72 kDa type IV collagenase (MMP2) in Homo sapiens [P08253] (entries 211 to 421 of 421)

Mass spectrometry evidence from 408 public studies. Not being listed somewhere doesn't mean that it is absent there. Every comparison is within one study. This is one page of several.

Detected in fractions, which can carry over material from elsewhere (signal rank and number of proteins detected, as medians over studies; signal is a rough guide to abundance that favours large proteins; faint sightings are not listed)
• iPSC-derived astrocytes, culture medium  #35 of 3100 (1 study)
• cancer-associated myofibroblasts, culture medium  #20 of 1000 (1 study)
• brain microvascular endothelial cells, extracellular vesicles  #30 of 2200 (2 studies, 26 to 33)
• Man-13 embryonic stem cells, culture medium  #33 of 2300 (1 study)
• U251 cells, culture medium  #11 of 200 (1 study)
• lung cancer cell lines, culture medium  #53 of 4100 (1 study)
• iPSC-derived cardiomyocytes, culture medium  #36 of 1500 (1 study)
• HUVEC, culture medium  #52 of 3100 (1 study)
• cardiac fibroblasts, culture medium  #12 of 160 (1 study)
• stem cells from human exfoliated deciduous teeth, culture medium  #47 of 2100 (1 study)
• amniotic mesenchymal stem cells, culture medium  #32 of 970 (1 study)
• blood vessel organoids, secretome  #24 of 510 (1 study)
• HCC4006 cells, culture medium  #32 of 850 (1 study)
• cerebral organoids, extracellular vesicles  #47 of 1300 (1 study)
• PANC-1 cells, culture medium  #54 of 1600 (3 studies, 24 to 100)
• Wharton's jelly mesenchymal stem cells, culture medium  #17 of 120 (1 study)
• osteochondral explant culture medium, culture medium  #35 of 450 (1 study)
• HBEC34-KT cells, culture medium  #76 of 1400 (1 study)
• HEK293 cells, culture medium  #92 of 1900 (2 studies, 68 to 120)
• keratinocytes, culture medium  #82 of 1400 (2 studies, 56 to 110)
• pancreatic stellate cells, culture medium  #100 of 2100 (1 study)
• skin fibroblasts, extracellular vesicles  #52 of 520 (1 study)
• cardiac progenitor cells, extracellular vesicles  #75 of 1100 (1 study)
• vascular smooth muscle cells, extracellular vesicles  #64 of 740 (1 study)
• LN-18 cells, culture medium  #55 of 510 (1 study)
• AC16 cells, extracellular vesicles  #130 of 2000 (1 study)
• induced pluripotent stem cells, culture medium  #130 of 1600 (1 study)
• glioblastoma cells, culture medium  #160 of 2300 (2 studies, 30 to 300)
• pancreatic cancer cell lines, culture medium  #230 of 4100 (1 study)
• amniotic epithelial cells, culture medium  #110 of 890 (1 study)
• seminal plasma, extracellular vesicles  #100 of 720 (1 study)
• cerebrospinal fluid, depleted of abundant proteins  #150 of 1400 (2 studies)
• cerebrospinal fluid, bead-enriched fraction  #120 of 880 (1 study)
• HaCaT cells, culture medium  #140 of 1100 (3 studies, 120 to 170)
• amniotic fluid, depleted of abundant proteins (Homo sapiens with Human cytomegalovirus)  #130 of 960 (1 study)
• HNSCC cell lines, culture medium  #260 of 3000 (1 study)
• glioma cells, extracellular vesicles  #160 of 980 (1 study)
• tumoroids, culture medium  #140 of 760 (1 study)
• HEK293T cells, culture medium  #200 of 1600 (1 study)
• leukocyte- and platelet-rich fibrin, culture medium  #160 of 900 (1 study)
• nasal epithelial cells, mucus  #360 of 4000 (1 study)
• blood plasma, depleted of abundant proteins  #240 of 1600 (3 studies, 170 to 340)
• dermis, salt-extractable matrix  #150 of 640 (1 study)
• cerebrospinal fluid, extracellular vesicles  #220 of 1300 (1 study)
• spinal microtissues, culture medium  #180 of 830 (1 study)
• WI-26 fibroblasts, culture medium  #300 of 2000 (1 study)
• HCC4011 cells, culture medium  #220 of 850 (1 study)
• engineered vascular tissue, ECM-enriched extract (guanidine)  #800 of 7800 (1 study)
• aorta, anion exchange early peak  #310 of 1200 (1 study)
• pancreatic ductal adenocarcinoma cells, secretome  #550 of 3100 (1 study)
• engineered vascular tissue, soluble extract  #910 of 8100 (1 study)
• bronchial epithelial cells, mucus  #640 of 4000 (1 study)
• H2228 cells, culture medium  #370 of 1300 (1 study)
• aorta, whole extract  #360 of 1200 (1 study)
• HUVEC, extracellular matrix deposit  #450 of 1700 (1 study)
• aorta, anion exchange late peak  #490 of 1700 (1 study)
• iPSC-derived cardiac fibroblast matrix, decellularized extracellular matrix  #1300 of 5700 (1 study)
• colorectal cancer organoids, culture medium  #1000 of 3700 (1 study)
• neuroblastoma xenograft, plasma membrane  #1300 of 4400 (1 study)

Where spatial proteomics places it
• endoplasmic reticulum (UniProt gives secreted and extracellular space)  MRC-5 cells
• lysosome (UniProt gives secreted and extracellular space)  HFFF2 cells

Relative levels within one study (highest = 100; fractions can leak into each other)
• central nervous system cancer cell lines 100, autonomic ganglia cancer cell lines 98, bone cancer cell lines 81, esophagus cancer cell lines 39, down to biliary tract cancer cell lines 11
• MDA-MB-157 cells 100, HCC38 cells 30, HCC1143 cells 27, SUM149PT cells 27, down to CAL-51 cells 14
• foreskin fibroblasts 100, embryoid bodies 17, induced pluripotent stem cells 16
• foreskin fibroblasts 100, embryoid bodies 29, embryonic stem cells 15
• foreskin fibroblasts 100, embryoid bodies 81, embryonic stem cells 24
• foreskin fibroblasts 100
• HUVEC 100, iPSC-derived endothelial cells 48, induced pluripotent stem cells 13
• skull 100, vertebra 62, pelvis 23
• RPE1 cells 100, U2OS cells 14, HEK293T cells 2, HCT116 cells 1
• cancer-associated fibroblasts culture medium 100, lung cancer cell lines culture medium 28, colorectal cancer cell lines culture medium 27, pancreatic cancer cell lines culture medium 25
• GIN8 cells membranes 100, GIN28 cells membranes 70, astrocytes membranes 34
• fractions of aorta: anion exchange early peak 100, anion exchange late peak 55, whole extract 50

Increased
• human 1BR3-hTERT immortalized fibroblasts | 6 Gy irradiation (48 h) vs untreated, in PBRM1 knockout cells | 4× (n=2)
• culture medium of human articular cartilage explants | inflammatory cytokines (TNF-alpha, IL-6, sIL-6R) vs untreated | 5.9× (n=3, technical repeats)
• extracellular vesicles from conditioned medium of human bone marrow mesenchymal stromal cells vs extracellular vesicles prepared from unconditioned platelet lysate-supplemented culture medium | active MSC-EV preparations vs platelet lysate EV control | 8.1× (n=3)
• brain microvessels isolated from post-mortem human cortex | development group (neonates and infants) vs children and adults | 6× (n=10)
• colon mucosa from surgical resections of humans | inflamed Crohn's disease vs non-IBD control | 3.4× (n=8)
• newly synthesized secreted proteins in culture medium of patient-derived colon organoids | microsatellite stable colorectal cancer vs healthy colon | 27× (n=3)
• colorectal carcinoma tissue vs colorectal adenoma tissue | colorectal cancer vs adenoma | 3.7× (n=30)
• colorectal adenocarcinoma tissue of colorectal cancer patients vs colonic mucosa of colorectal cancer patients | colorectal adenocarcinoma vs matched benign colonic mucosa | 5.9× (n=15)
• primary human coronary artery endothelial cells cultured for 7 days | 1% O2 vs 20% O2 for 7 days | 6.6× (n=5)
• conditioned basal media from primary human coronary artery smooth muscle cells | wild-type anastellin (30 µM, 24 h) vs untreated | 2.2× (n=3)
• conditioned basal media from primary human coronary artery smooth muscle cells | L37AY40A mutant anastellin (30 µM, 24 h) vs untreated | 1.8× (n=3)
• normal human dermal fibroblasts cultured in vitro | conversion into adipocyte-like cells vs non-converted fibroblasts | 2× (n=6)
• embryoid bodies differentiated from human H9 embryonic stem cells vs human H9 embryonic stem cells | embryoid body differentiation vs undifferentiated stem cells | 1.6× (n=3)
• embryoid bodies differentiated from human HS980 embryonic stem cells vs human HS980 embryonic stem cells | embryoid body differentiation vs undifferentiated stem cells | 3.4× (n=3)
• human foreskin fibroblasts (HFF) | 1 uM niclosamide vs DMSO | 8.5× (n=3, technical repeats)
• human foreskin fibroblasts (HFF) | 10 uM niclosamide vs DMSO | 14× (n=3, technical repeats)
• human HFFF-TERT fibroblasts | MG132 (from 2 h after infection) vs no MG132, in vaccinia virus infection at 12 h | 1.9× (n=3)
• human HT-1080 fibrosarcoma cells | RSL3 vs vehicle (DMSO) | 2× (n=3)
• NP-40-insoluble fraction of human IMR90 lung fibroblasts | replicative senescent vs proliferative | 2.1× (n=4)
• NP-40-insoluble fraction of human IMR90 lung fibroblasts | replicative senescent vs proliferative, both ATP-supplemented | 2.2× (n=4)
• NP-40-soluble fraction of human IMR90 lung fibroblasts | replicative senescent vs proliferative | 1.7× (n=4)
• NP-40-soluble fraction of human IMR90 lung fibroblasts | replicative senescent vs proliferative, both ATP-supplemented | 1.8× (n=4)
• total lysate of human IMR90 lung fibroblasts | replicative senescent vs proliferative | 1.8× (n=4)
• proliferative early-passage human IMR90 lung fibroblasts | serum starvation (0.01% FBS, 1 day) vs complete medium | 2.2× (n=3)
• human IMR90 lung fibroblasts | replicative senescent vs proliferative cells | 1.7× (n=4)
• human IMR90 lung fibroblasts | replicative senescence vs proliferative cells | 1.8× (n=4)
• human IMR90 lung fibroblasts | replicative senescence vs proliferative | 1.9× (n=4)
• human IMR90 lung fibroblasts | replicative senescence vs proliferative, both treated with 8 uM Bortezomib for 4 h | 1.7× (n=4)
• human hiPSC-derived Ngn2-induced neurons vs human hiPSCs | Ngn2-induced neurons (18 days) vs hiPSCs | 3.6× (n=2)
• day-12 induced neurons derived from human H9 embryonic stem cells | FAM134A/B/C, TEX264 and CCPG1 quintuple knockout vs wild type | 1.4× (n=3)
• human iPSC-derived endothelial cells vs human induced pluripotent stem cells | iPSC-derived endothelial cells (day 21) vs undifferentiated iPSCs | 4× (n=3)
• human K029A melanoma cells | pitavastatin (24 h) vs DMSO, in BRAF-inhibitor resistant cells | 3.8× (n=3)
• human K029A melanoma cells | chronic BRAF-inhibitor resistant vs parental, both DMSO-treated | 7.1× (n=3)
• culture medium of human kidney PDGFRβ+ mesenchymal cells | TGF-β1 (24 h) vs untreated | 1.5× (n=3)
• culture medium of human kidney PDGFRβ+ mesenchymal cells | TGF-β1 (48 h) vs untreated | 2.2× (n=3)
• culture medium of human kidney PDGFRβ+ mesenchymal cells | TGF-β1 (72 h) vs untreated | 2.3× (n=3)
• culture medium of human kidney PDGFRβ+ mesenchymal cells | TGF-β1 (96 h) vs untreated | 2× (n=3)
• human LX-2 hepatic stellate cell line lysates | TGF-β1 vs untreated | 2.5× (n=6)
• conditioned medium of human LX-2 hepatic stellate cell line | TGF-β1 vs untreated | 1.9× (n=4)
• conditioned medium of immortalized Duchenne muscular dystrophy human myotubes | TGFb1 (20 ng/ml, 5 h) vs untreated, both with control siRNA | 3.6× (n=3)
• conditioned medium of immortalized Duchenne muscular dystrophy human myotubes | TGFb1 (20 ng/ml, 5 h) vs untreated, both with SETDB1 knockdown | 3.1× (n=3)
• conditioned medium of placenta-derived mesenchymal stromal cells from human donors | IL-1β priming vs unprimed | 1.8× (n=3)
• in vitro differentiated human SGBS adipocytes | 10 µM TBBPA vs DMSO (8 days) | 4× (n=4)
• in vitro differentiated human SGBS adipocytes | 10 µM TCBPA vs DMSO (8 days) | 2.6× (n=4)
• human SH-SY5Y neuroblastoma cells | retinoic acid in 10% FBS for 6 days vs undifferentiated | 3.1× (n=3)
• human SH-SY5Y neuroblastoma cells | retinoic acid then retinoic acid plus TPA in 10% FBS for 6 days vs undifferentiated | 3.5× (n=3)
• human SH-SY5Y neuroblastoma cells | retinoic acid in 3% FBS for 6 days vs undifferentiated | 3.4× (n=3)
• human SH-SY5Y neuroblastoma cells | retinoic acid then retinoic acid plus TPA in 3% FBS for 6 days vs undifferentiated | 3.4× (n=3)
• PMA-differentiated human THP-1 macrophages | MVA infection (4 h) vs mock-infected (4 h) | 2.5× (n=2)
• PMA-differentiated human THP-1 macrophages | MVA infection (12 h) vs mock-infected (12 h) | 3.6× (n=2)
• PMA-differentiated human THP-1 macrophages | MVA infection with cytosine arabinoside (12 h) vs mock-infected (12 h) | 3.5× (n=2)
• PMA-differentiated human THP-1 macrophages | heat-inactivated MVA (12 h) vs mock-infected (12 h) | 2.3× (n=2)
• human TOV-112D ovarian cancer cells treated with transfection reagent | tRNALeu(TAA) transfection vs no tRNA, both with 100 nM camptothecin | 1.7× (n=3)
• human U2OS cells | EL133 vs Bardoxolone | 1.7× (n=4)
• urine of adult people | CKD stage 5 vs healthy controls | 3.6× (n=6)

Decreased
• migrasomes purified from human 786-O renal carcinoma cells | ITM2B knockdown vs control | 1.7× (n=3)
• adrenal gland tissue from children | adrenocortical tumour vs normal adrenal tissue | 2.9× (n=32)
• primary human brain astrocytes cultured from healthy cortical tissue | SARS-CoV-2 infection vs mock | 1.7× (n=3)
• primary human brain astrocytes cultured from healthy cortical tissue | HIV-1 and SARS-CoV-2 co-infection vs mock | 1.5× (n=3)
• blood plasma of infants | biliary atresia vs healthy controls | 1.6× (n=9)
• immunodepleted blood plasma of adult volunteers in a typhoid challenge study | toxin-negative S. Typhi infection at diagnosis vs baseline before infection | 1.6× (n=10)
• high-abundance-protein-depleted serum from adult humans | COVID-19 patients vs healthy controls | 1.3× (n=7)
• concentrated conditioned medium of human bone marrow-derived multipotent stromal cells cultured in serum-free medium | CHIR99021 plus IFN-gamma vs untreated | 1.5× (n=4)
• extracellular vesicles released by primary human brain microvascular endothelial cells grown in culture | 50 µM morphine (24 h) vs untreated | 1.7× (n=3)
• cerebrospinal fluid from human donors | 0.1% blood spike-in vs no blood | 1.7× (n=4)
• cerebrospinal fluid from human patients | subarachnoid hemorrhage vs control | 1.4× (n=4)
• 10-week cortical organoids differentiated from human induced pluripotent stem cells vs human induced pluripotent stem cells (UCLiOO017-A-1 line) | cortical organoids (IDMA medium) vs undifferentiated iPSCs | quantified only in iPSC (n=3)
• cultured human dermal microvascular endothelial cells from foreskin | 100 µM vemurafenib vs DMSO control (1 h) | 1.5× (n=3)
• adipocytes differentiated in culture from stromal vascular fraction cells of human subcutaneous adipose tissue | rosiglitazone vs solvent control | 2.1× (n=7)
• cytoplasmic fraction of primary human foreskin fibroblasts | HSV-1 RF (3 h) vs mock | 2.6× (n=3)
• human GSC456 glioblastoma stem cells | YRDC knockdown vs control knockdown, both in high threonine medium | 1.9× (n=4)
• human HFF-1 foreskin fibroblast cells | monkeypox virus infection (24 h) vs mock infection (24 h) | quantified only in mock 24 h (n=5)
• human HFFF-TERT fibroblasts | vaccinia virus 8 h vs 18 h mock | 1.5× (n=3)
• human HFFF-TERT fibroblasts | vaccinia virus 12 h vs 18 h mock | 1.5× (n=3)
• human HFFF-TERT telomerase-immortalised foreskin fibroblasts | MVA infection (4 h) vs mock-infected | 1.9× (n=2)
• human HFFF-TERT telomerase-immortalised foreskin fibroblasts | MVA infection (8 h) vs mock-infected | 2.4× (n=2)
• human HFFF-TERT telomerase-immortalised foreskin fibroblasts | MVA infection (12 h) vs mock-infected | 3× (n=2)
• human HFFF-TERT telomerase-immortalised foreskin fibroblasts | MVA infection (18 h) vs mock-infected | 2.2× (n=2)
• human HFFF-TERT telomerase-immortalised foreskin fibroblasts | MVA infection with cytosine arabinoside (18 h) vs mock-infected | 1.8× (n=2)
• H9 human embryonic stem cells differentiating into induced neurons by NGN2 induction | day 1 vs day 0 of neuronal differentiation | 1.8× (n=2)
• H9 human embryonic stem cells differentiating into induced neurons by NGN2 induction | day 2 vs day 0 of neuronal differentiation | 2× (n=2)
• human induced pluripotent stem cells 201B7 vs human dermal fibroblasts HDF1388 in culture | iPSC 201B7 vs parental dermal fibroblasts | 9× (n=3)
• infrarenal abdominal aorta tissue from human adults | aneurysm tissue without thrombus vs control aorta | 3.6× (n=5)
• human KOLF2.1J iPSCs differentiated into neurons in culture | day 7 of neuronal differentiation vs undifferentiated iPSCs | 2.3× (n=5)
• human K029A melanoma cells | pitavastatin plus GGPP vs pitavastatin alone, in BRAF-inhibitor resistant cells | 3.9× (n=3)
• immortalized human KM155C25 skeletal muscle satellite cells | differentiation day 2 (48 h) vs proliferating myoblasts (day -1) | 1.7× (n=3)
• immortalized human KM155C25 skeletal muscle satellite cells | differentiation day 3 (72 h) vs proliferating myoblasts (day -1) | 1.8× (n=3)
• immortalized human KM155C25 skeletal muscle satellite cells | differentiation day 4 (96 h) vs proliferating myoblasts (day -1) | 1.9× (n=3)
• fresh-frozen tumour tissue from patients with liver or bile duct cancers | hepatocellular carcinoma vs intrahepatic cholangiocarcinoma on normal liver | 2× (n=6)
• human LX2 hepatic stellate cells | A-83-01 vs no inhibitor, both with TGFb | 2.5× (n=3)
• serum-free culture medium of human MDA-MB-231 breast cancer cells | palbociclib (7 days) vs DMSO | 1.7× (n=3)
• human MDA-MB-231 triple-negative breast cancer cells | TR-57 (150 nM, 48 h) vs DMSO vehicle | 1.5× (n=11)
• primary human myotubes differentiated in culture from skeletal muscle myoblasts in serum-free medium | IGF1 supplementation vs none, day 8 of differentiation | 1.6× (n=4)
• primary human myotubes differentiated in culture from skeletal muscle myoblasts in serum-free medium | IGF1 supplementation vs none, day 9 of differentiation | 1.7× (n=4)
• primary human myotubes differentiated in culture from skeletal muscle myoblasts in serum-free medium | IGF1 supplementation vs none, day 10 of differentiation | 1.7× (n=4)
• human PANC-1 pancreatic carcinoma cells | vvDD-IL15 vaccinia virus infection vs mock | 1.6× (n=4)
• human PANC-1 pancreatic carcinoma cells | vvDD-IL2 vaccinia virus infection vs mock | 1.6× (n=4)
• conditioned medium of human pancreatic stellate cells | SHP099 vs DMSO | 1.9× (n=3)
• human ReNcell neural stem cells differentiated into neurons | day 3 vs day 0 of neuronal induction, 2D culture | 3.8× (n=2)
• human ReNcell neural stem cells differentiated into neurons | day 8 vs day 0 of neuronal induction, 2D culture | 3.9× (n=2)
• human ReNcell neural stem cells differentiated into neurons | day 18 vs day 0 of neuronal induction, 2D culture | 5.7× (n=2)
• human ReNcell neural stem cells differentiated into neurons | day 3 vs day 0 of neuronal induction, 3D culture | 3× (n=2); this study has 2 more such comparisons
• human induced pluripotent stem cell-derived retinal pigment epithelium monolayers | 12 h after enzymatic dissociation vs undissociated monolayer | 3.2× (n=3)
• human induced pluripotent stem cell-derived retinal pigment epithelium monolayers | 48 h after enzymatic dissociation vs undissociated monolayer | 1.6× (n=3)
• human RPE1 cells arrested in G1 with palbociclib | palbociclib 6 days vs 2 days | 1.4× (n=3)
• human RPE1 cells arrested in G1 with palbociclib | palbociclib alone (enlarged) vs palbociclib plus Torin1 for 6 days | 2.7× (n=3)
• human RPE1 cells arrested in G1 with palbociclib | enlarged cells vs contact-inhibited cells, both in palbociclib for 6 days | 2.4× (n=3)
• in vitro differentiated human SGBS adipocytes | rosiglitazone vs DMSO (8 days) | 1.6× (n=3)
• human SH-SY5Y neuroblastoma cells | differentiation for 10 days vs undifferentiated, wild type | 2.4× (n=3)
• sonicate fluid from arthroplasty components removed at revision surgery from people | periprosthetic joint infection vs non-infectious arthroplasty failure | 3.6× (n=24)
• human SUM159 breast cancer cells | MZ1-resistant vs parental | 1.7× (n=4)
• postoperative abdominal drain fluid from patients after pancreatic surgery | postoperative leakage vs no leakage, day 1 after surgery | 1.6× (n=14)
• culture supernatant of human U937 cells | TNF plus Smac mimetic plus IDN-6556 (7 h) vs untreated | quantified only in untreated 7h (n=4)
• culture supernatant of human U937 cells | IDN-6556 added to TNF plus Smac mimetic (7 h) | quantified only in apoptosis 7h (n=4)
• secreted proteins in culture medium of human WI-26 fibroblasts | GRASP55 knockout vs wild type | 7.1× (n=4)

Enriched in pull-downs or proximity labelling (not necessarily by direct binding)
• newly synthesized proteins enriched by click chemistry from culture medium of human A375 melanoma cells | AHA-labeled newly synthesized protein enrichment vs methionine-only negative control, both untreated | 80× (n=4)
• anti-myc pull-downs from human HEK293T cells | EMC1-myc (Bpa variants) pull-down vs empty vector control | quantified only in EMC1-myc Bpa (n=4)
• streptavidin pull-downs of biotinylated secreted proteins from human HS-5 cells | TurboID-TIMP2 pull-down vs TurboID alone | 14× (n=2)
• streptavidin pull-downs of biotinylated secreted proteins from human HT1080 cells | TurboID-TIMP2 pull-down vs TurboID alone, both with PMA | quantified only in TurboID-TIMP2 (n=2)
• primary high-grade serous ovarian cancer cells derived from patient ascites and cultured ex vivo | 3D spheres enriched for cancer stem cells vs adherent 2D culture | 2.3× (n=10)

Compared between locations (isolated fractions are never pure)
• guanidine-HCl extracts of thoracic aortic aneurysm tissue from patients | anion exchange early peak vs protein extract | 2× higher (n=3)
• Homo sapiens culture medium | CAF secretome vs colorectal cancer cell secretome | 3.5× higher (n=9)
• Homo sapiens cardiac progenitor cells extracellular vesicles | P1 subpopulation vs unfractionated bulk sEVs | 2.6× lower (n=4)
• Homo sapiens cardiac progenitor cells extracellular vesicles | P2 subpopulation vs unfractionated bulk sEVs | 2.1× lower (n=4)
• small extracellular vesicles from human cardiac progenitor cell cultures, SEC-separated | P3 vs P2 subpopulation | 2.5× higher (n=4)
• Homo sapiens | embryonic stem cells vs foreskin fibroblasts | quantified only in Fibroblasts (n=3)
• Homo sapiens | fibroblasts vs iPSCs | 6.3× higher (n=3)
• Homo sapiens | foreskin fibroblasts vs H9 embryonic stem cells | 5.6× higher (n=3)
• Homo sapiens | foreskin fibroblasts vs HS980 embryonic stem cells | 4.2× higher (n=3)
• Homo sapiens foreskin fibroblasts | nuclear vs cytoplasmic fraction, mock-infected | 1.9× lower (n=3)
• Homo sapiens | hepatic stellate cells vs hepatocytes | quantified only in Stellate cells (n=3)
• Homo sapiens | HUVECs vs iPSCs | 7.9× higher (n=3)
• serum-free conditioned medium of human MRC5 lung fibroblasts | extracellular vesicle fraction vs soluble factor fraction | 38× lower (n=5)
• Homo sapiens | stroma vs tumor epithelium | 9.1× higher (n=15)
• Homo sapiens | red blood cells vs dermal interstitial fluid | 5× lower (n=5)
• Homo sapiens | skull vs pelvis | 4.5× higher (n=15)
• Homo sapiens | subacromial bursa vs supraspinatus tendon | 5.3× lower (n=7)
• Homo sapiens | synovial fluid vs blood plasma | 3.7× higher (n=9)